# LOC115596837 (Hyaluronan-binding protein 2-like), Sparus aurata

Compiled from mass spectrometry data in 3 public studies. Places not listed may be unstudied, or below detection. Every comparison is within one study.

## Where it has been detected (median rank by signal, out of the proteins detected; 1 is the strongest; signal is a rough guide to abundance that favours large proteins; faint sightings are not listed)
- skin mucus  rank 380 of 3000 (1 study)
- liver  rank 290 of 1600 (1 study)

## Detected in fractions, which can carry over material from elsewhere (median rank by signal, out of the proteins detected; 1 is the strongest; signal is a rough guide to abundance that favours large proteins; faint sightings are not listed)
- blood plasma, depleted of abundant proteins  rank 4 of 210 (1 study)
- blood plasma, depleted of abundant proteins (Sparus aurata with Sparicotyle chrysophrii)  rank 4 of 210 (1 study)